Title: Mus musculus Eral1 GTPase Era, mitochondrial

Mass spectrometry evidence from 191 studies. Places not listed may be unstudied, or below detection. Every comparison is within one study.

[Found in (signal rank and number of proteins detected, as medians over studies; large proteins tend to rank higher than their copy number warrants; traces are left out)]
• posterior presomitic mesoderm — #560 of 7400 (1 study)
• cardiac outflow tract — #590 of 6200 (1 study)
• anterior presomitic mesoderm — #690 of 7500 (1 study)
• Hoxb8 progenitor cells — #630 of 4800 (1 study)
• somites — #840 of 7500 (1 study)
• kidney medullary cells — #700 of 4200 (1 study)
• neural stem cells — #920 of 6500 (2 studies, 480 to 1400)
• primary myoblasts — #920 of 4100 (1 study)
• hepatoma cells — #1300 of 8600 (1 study)
• fetal liver HSPCs — #910 of 3800 (1 study)
• BV-2 cells — #1200 of 6000 (3 studies, 1100 to 2600)
• cytotoxic T cells — #1500 of 6800 (3 studies, 1300 to 4000)
• gastruloids — #1300 of 5000 (1 study)
• AML cells — #1500 of 5600 (1 study)
• Hoxb8-derived macrophages — #1600 of 5100 (2 studies, 560 to 2600)
• thymus — #2000 of 8000 (1 study)
• peritoneal macrophages — #1900 of 6800 (1 study)
• cecum — #1600 of 4200 (1 study)
• bone marrow inflammatory monocytes — #2100 of 6700 (1 study)
• embryonic stem cells — #1900 of 5000 (22 studies, middle half 800 to 2900)
• testis — #2500 of 8400 (3 studies, 2100 to 4000)
• small cell lung cancer cells — #2100 of 5700 (1 study)
• B16-F10 cells — #2400 of 7400 (1 study)
• embryonic fibroblasts — #2400 of 6900 (10 studies, middle half 1500 to 3200)
• Hoxb8-derived neutrophils — #1800 of 3900 (1 study)
• spleen B cells — #2200 of 5900 (2 studies, 1300 to 3100)
• cancer-associated fibroblasts — #2100 of 5500 (1 study)
• Ba/F3 cells — #2100 of 5300 (2 studies, 1000 to 3200)
• intestinal organoids — #2200 of 5300 (2 studies, 1100 to 3400)
• bone marrow-derived macrophages — #2500 of 6400 (2 studies, 800 to 4200)
• cultured microglia — #2600 of 7000 (1 study)
• cardiomyocytes — #2400 of 5800 (2 studies, 1800 to 3000)
• KP-1 cells — #1900 of 3600 (1 study)
• NIH-3T3 cells — #2700 of 5700 (5 studies, 970 to 3500)
• preosteoclasts — #2700 of 5600 (1 study)
• lung — #3200 of 7400 (2 studies, 2900 to 3500)
• mIMCD-3 cells — #2600 of 5100 (2 studies, 1700 to 3600)
• B cells — #3100 of 6800 (2 studies, 2800 to 3300)
• Neuro-2a cells — #3200 of 7200 (2 studies, 2500 to 3800)
• BMA3.1A7 cells — #2800 of 5500 (1 study)
• muscle stem cells — #3200 of 6900 (1 study)
• IMG microglial cells — #3400 of 7700 (2 studies, 3000 to 3800)
• brown adipose tissue — #3000 of 6000 (5 studies, 1100 to 5200)
• left ventricle — #2800 of 4900 (2 studies, 2500 to 3000)
• glomerulus — #2900 of 5300 (2 studies, 1600 to 4200)
• activated B cells — #3500 of 7800 (2 studies, 3100 to 4000)
• left atrium — #3000 of 5500 (1 study)
• MIN6 cells — #3700 of 8300 (1 study)
• Hepa 1-6 cells — #3200 of 6100 (2 studies, 2600 to 3800)
• blood progenitor cells — #3700 of 8300 (1 study)
• immortalized bone marrow-derived macrophages — #2900 of 5100 (3 studies, 540 to 3300)
• right ventricle — #2900 of 5000 (2 studies, 2700 to 3100)
• KPK cells — #2500 of 3700 (1 study)
• colon epithelial cells — #3600 of 7700 (1 study)
• preCFU-E bone marrow progenitors — #2800 of 4400 (1 study)
• ML-1 cells — #3500 of 7000 (1 study)
• pluripotent stem cells — #3600 of 7000 (1 study)
• MEF cells — #3100 of 5100 (1 study)
• CD4+ T cells — #3500 of 6700 (4 studies, 2500 to 5300)
• heart — #2900 of 4400 (3 studies, 2400 to 3300)
• J774A.1 cells — #3400 of 5900 (1 study)
• C2C12 cells — #3400 of 6100 (2 studies, 3200 to 3600)
• small intestine epithelium — #3100 of 4900 (1 study)
• small intestine — #3700 of 6900 (1 study)
• spermatogonia — #3400 of 5900 (2 studies, 2900 to 4000)
• splenic red pulp macrophages — #3600 of 6400 (1 study)
• heart left ventricle — #3100 of 4700 (2 studies, 2900 to 3300)
• right atrium — #3300 of 5500 (1 study)
• RAW264.7 cells — #3500 of 5700 (2 studies, 3400 to 3600)
• LM3 cells — #3500 of 5800 (1 study)
• neuroblastoma tumor — #4200 of 8200 (2 studies, 4100 to 4400)
• liver — #4000 of 7200 (13 studies, middle half 3400 to 4900)
• pancreatic cancer organoids — #3300 of 5100 (1 study)
• embryo — #3500 of 5700 (1 study)
• intestinal epithelial cells — #4000 of 7300 (1 study)
• activated CD4+ T cells — #3300 of 4800 (1 study)
• B16 cells — #3600 of 5600 (1 study)
• CD8+ T cells — #4100 of 7100 (9 studies, middle half 3100 to 4600)
• LLC cells — #3600 of 5500 (1 study)
• CGR8 cells — #3800 of 6000 (1 study)
• head — #3800 of 5800 (1 study)
• jejunum — #4400 of 7600 (2 studies, 3500 to 5200)
• hematopoietic progenitor cells — #4100 of 6600 (1 study)
• hepatocytes — #4300 of 7100 (2 studies, 4100 to 4400)
• mini-oocytes — #4000 of 6000 (1 study)
• kidney — #4500 of 7700 (4 studies, 2800 to 5500)
• NSC-34 cells — #4100 of 6300 (1 study)
• colon epithelium (Mus musculus with Citrobacter rodentium) — #4200 of 6300 (1 study)
• fibroblasts — #4200 of 6400 (2 studies, 3300 to 5200)
• embryo head — #4600 of 7400 (1 study)
• adipose tissue — #4400 of 6500 (1 study)
• pancreatic cancer cells — #4800 of 7100 (1 study)
• dorsal root ganglion — #5400 of 8800 (2 studies, 5300 to 5400)
• brain endothelial cells — #4900 of 7200 (1 study)
• ovary — #5300 of 7900 (1 study)
• striatum — #5600 of 8800 (1 study)
• glomeruli — #6400 of 9700 (1 study)
• brain — #6800 of 11000 (1 study)

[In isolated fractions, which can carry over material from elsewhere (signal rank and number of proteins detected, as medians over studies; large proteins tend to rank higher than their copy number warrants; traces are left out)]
• neocortex, 80S ribosomes — #230 of 2200 (1 study)
• induced regulatory T cells, cell surface — #300 of 2400 (1 study)
• mesothelial cells, membranes — #890 of 6000 (1 study)
• inferior colliculus, synaptosome-enriched P2 fraction — #820 of 4700 (1 study)
• heart, mitochondria — #840 of 3000 (1 study)
• embryonic stem cells, mitotic chromosomes — #890 of 3100 (1 study)
• small intestinal epithelial cells, membranes — #1600 of 6400 (1 study)

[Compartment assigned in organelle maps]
• mitochondrion — E14TG2a cells

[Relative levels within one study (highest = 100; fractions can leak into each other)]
• blastocyst 100, morula 59, 4-cell embryo 41, late 2-cell embryo 36, down to late 1-cell embryo 13
• fractions of neural stem cells: cytosol 100, whole 55, nucleus 12
• fractions of 4T1 cells: blebbisomes 100, motile vesicles 35, 2800 g pellet 9, large extracellular vesicles 7, down to small extracellular vesicles 1

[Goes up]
• activated vs naive — primary B cells from mouse lymph nodes — 3.6-fold (n=3)
• anti-CD40 (40 h) vs naive — B cells purified from lymph nodes of adult C57BL/6 mice — 1.9-fold (n=3)
• anti-CD40 + IL-4 (40 h) vs naive — B cells purified from lymph nodes of adult C57BL/6 mice — 2.7-fold (n=3)
• anti-IgM + anti-CD40 (40 h) vs naive — B cells purified from lymph nodes of adult C57BL/6 mice — 3.5-fold (n=3)
• anti-IgM + anti-CD40 + IL-4 (40 h) vs naive — B cells purified from lymph nodes of adult C57BL/6 mice — 3.1-fold (n=3)
• anti-IgM + IL-4 (40 h) vs naive — B cells purified from lymph nodes of adult C57BL/6 mice — 3.1-fold (n=3)
• CD3/CD28 activation for 24 h vs non-stimulated, empty vector — primary CD4+ T cells from mice transduced with an empty vector — 1.8-fold (n=4)
• CD3/CD28 activation for 48 h vs non-stimulated, empty vector — primary CD4+ T cells from mice transduced with an empty vector — 1.9-fold (n=4)
• CD3/CD28 stimulation for 48 h vs not stimulated, Foxk1 knockout — CD8+ T cells from wild-type mice — 1.8-fold (n=4)
• wild-type C. rodentium-attached cells (6 dpi) vs uninfected — EpCAM+ colonic epithelial cells sorted from distal colon of C57BL/6 mice — 1.6-fold (n=3)
• CRM12 C. rodentium-attached cells (6 dpi) vs uninfected — EpCAM+ colonic epithelial cells sorted from distal colon of C57BL/6 mice — 1.6-fold (n=3)
• CYLD-deficient vs wild-type, day 4 of reprogramming — mouse embryonic fibroblasts and early iPSC colonies during reprogramming with Yamanaka factors — 1.8-fold (n=3)
• day 3 vs day 0 of reprogramming, wild-type — mouse embryonic fibroblasts and early iPSC colonies during reprogramming with Yamanaka factors — 4.4-fold (n=3)
• day 3 vs day 0 of reprogramming, CYLD-deficient — mouse embryonic fibroblasts and early iPSC colonies during reprogramming with Yamanaka factors — 2.6-fold (n=3)
• RAPIDASH eluate vs sucrose cushion pellet — ribosome-associated proteins enriched by RAPIDASH from mouse E14 embryonic stem cells vs ribosome-containing sucrose cushion pellet from mouse E14 embryonic stem cells — 1.6-fold (n=3)
• Lrpprc knockout vs control at 7 weeks of age — Percoll-purified mitochondria from hearts of mice — 1.6-fold (n=4)
• LPS (6 h) vs untreated, in MARCKS knockout cells — immortalized mouse macrophages with CRISPR MARCKS knockout — 4.4-fold (n=3)
• LPS (24 h) vs untreated, in MARCKS knockout cells — immortalized mouse macrophages with CRISPR MARCKS knockout — 4.2-fold (n=3)
• wild-type Citrobacter rodentium infection vs uninfected — intestinal epithelial cells isolated from the colon of mice — 1.8-fold (n=2)
• liver-specific Lonp1 knockout vs wild type — liver of mice — 5-fold (n=3)
• Ndufs4 knockout vs non-targeting control — allograft tumors of mouse melanoma cells grown in C57BL/6 mice — 1.4-fold (n=4)
• postnatal day 5 vs day 2 — oocytes isolated from mouse ovaries — 1.5-fold (n=6)
• zygotene vs leptotene spermatocytes — sorted male germ cells from mouse testis — 1.6-fold (n=3)
• cold (5 °C) vs thermoneutral (30 °C), 3 weeks — subcutaneous white adipose tissue of male C57BL/6J mice — 2.1-fold (n=5)

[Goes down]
• MYCi361 vs untreated, both activated — primary B cells from mouse lymph nodes — 1.7-fold (n=3)
• C. rodentium-attached vs non-attached cells, wild-type infection at 6 dpi — EpCAM+ colonic epithelial cells sorted from distal colon of C57BL/6 mice — 1.7-fold (n=3)
• C. rodentium-attached vs non-attached cells, CRM12 infection at 6 dpi — EpCAM+ colonic epithelial cells sorted from distal colon of C57BL/6 mice — 1.5-fold (n=3)
• mTOR inhibitor (48 h) vs untreated — mouse E14 embryonic stem cells — 1.9-fold (n=3)
• 48 h vs 0 h — mouse embryonic stem cell-derived gastruloids — 1.7-fold (n=3)
• 96 h vs 0 h — mouse embryonic stem cell-derived gastruloids — 1.7-fold (n=3)
• 120 h vs 0 h — mouse embryonic stem cell-derived gastruloids — 1.7-fold (n=3)
• heterozygous Chchd10 mutant knock-in vs wild type — heart tissue of mice — 1.3-fold (n=4)
• day 4 neutrophils vs day 0 progenitors, control cells — neutrophils differentiated from mouse Hoxb8 cells for 4 days vs mouse Hoxb8 cell-derived progenitors, before differentiation — 2-fold (n=3)
• differentiated enterocyte-like state (Wnt inhibition with IWP-2) vs crypt-like state (Wnt stimulation with CHIR99021) — mini-gut organoids grown from mouse Lgr5+ intestinal stem cells in Matrigel — 1.6-fold (n=3)
• differentiated (Wnt inhibition, IWP-2) vs crypt-like (Wnt stimulation, CHIR99021) — mini-gut organoids grown in Matrigel from mouse Lgr5+ intestinal stem cells — 1.6-fold (n=3)
• poly(I:C) (10 µg/ml, 24 h) vs untrained — macrophages differentiated in culture from mouse Hoxb8 progenitors with M-CSF — 2-fold (n=4)
• low arginine vs normal arginine medium, both with GCN2iB — mouse MBEC4 brain microvascular endothelial cells — 1.5-fold (n=3)
• postnatal day 15 vs day 10 — oocytes isolated from mouse ovaries — 2.2-fold (n=6)

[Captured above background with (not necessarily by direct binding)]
• HRP-coated E. coli phagosome labeling vs unlabeled E. coli control — phagosome lumen proximity-labeling pull-downs from immortalized mouse bone marrow-derived macrophages — quantified only in HRP E. coli (n=3)

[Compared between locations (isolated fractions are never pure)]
• MoVes vs small EVs — extracellular vesicles from mouse 4T1 breast cancer cells — 49-fold higher (n=3)
• MoVes vs large EVs — extracellular vesicles from mouse 4T1 breast cancer cells — 4.6-fold higher (n=3)
• kidney vs brain — Mus musculus — 1.7-fold higher (n=2)
• liver vs brain — Mus musculus — 1.7-fold higher (n=2)
• nucleus vs whole cell input — mouse neural stem cells — 4.5-fold lower (n=4)
• nucleus vs cytosol — mouse neural stem cells — 8.3-fold lower (n=4)
• right atrium vs right ventricle — heart tissue of mice — 1.6-fold lower (n=3)

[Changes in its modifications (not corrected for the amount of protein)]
• Y7 phosphotyrosine (Q9CZU4): Fgfr2 lacking exon 18 vs full-length Fgfr2 — mouse NMuMG mammary epithelial cells stably expressing the indicated construct — 1.7-fold lower (n=3)